Small molecules in wheat hamburger buns by positive-mode LC-MS/MS

Hamburger buns, baked mainly from wheat flour, were extracted with a methanol-water mixture and profiled by reverse-phase LC-MS/MS in positive ion mode. Names come from spectral library matching and cover only a small part of what the bread contains.

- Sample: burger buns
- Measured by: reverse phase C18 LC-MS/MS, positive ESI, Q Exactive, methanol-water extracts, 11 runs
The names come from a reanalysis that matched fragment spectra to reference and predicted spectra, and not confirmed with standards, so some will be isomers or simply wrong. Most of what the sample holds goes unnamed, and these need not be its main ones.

metabolite,runs_identified_in
Sesamin,5/11
Loliolide,4/11
Tyrosine,4/11
Arginine,3/11
Citric acid,3/11

Sesamin is a lignan from sesame seeds, so it most likely comes from seeds on the bun rather than from the wheat itself. Loliolide is a common plant breakdown product of carotenoids.